Calponin (Cnn3), Mesocricetus auratus

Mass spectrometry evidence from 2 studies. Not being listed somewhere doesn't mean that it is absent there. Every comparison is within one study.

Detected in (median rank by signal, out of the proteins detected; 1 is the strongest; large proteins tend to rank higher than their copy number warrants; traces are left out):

BHK-21 cells  no. 940 of 7000 (1 study)
inferior colliculus  no. 2600 of 5000 (1 study)

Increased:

4 °C cold exposure vs 37 °C, in hamster BHK-21 fibroblast cells: 1.3× (n=4)